Title: LOC123191382 (methenyltetrahydrofolate cyclohydrolase) in Triticum aestivum

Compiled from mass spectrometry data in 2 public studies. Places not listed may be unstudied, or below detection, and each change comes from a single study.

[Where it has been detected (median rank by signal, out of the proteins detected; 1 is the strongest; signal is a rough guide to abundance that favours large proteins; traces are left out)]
  wheat flour | rank 260 of 1900 (1 study)
  root | rank 1200 of 6100 (1 study)
  sourdough (microbial community with Triticum aestivum) | rank 1500 of 2500 (1 study)